SAUSA300_1723 (Staphylococcal protein), Staphylococcus aureus

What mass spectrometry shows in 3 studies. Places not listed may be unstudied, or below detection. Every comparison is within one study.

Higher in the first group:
• Staphylococcus aureus USA300 Lac (JE2) cells | 6 µM L15 (5 h) vs DMSO | 2-fold (n=4)
• Staphylococcus aureus USA300 JE2 cultures in BHI broth | cefazolin (16 µg/mL) vs untreated | 3.3-fold (n=3)

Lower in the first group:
• cells of Staphylococcus aureus USA300 LAC grown in TSB | 6 h vs 3 h of growth | 1.7-fold (n=4)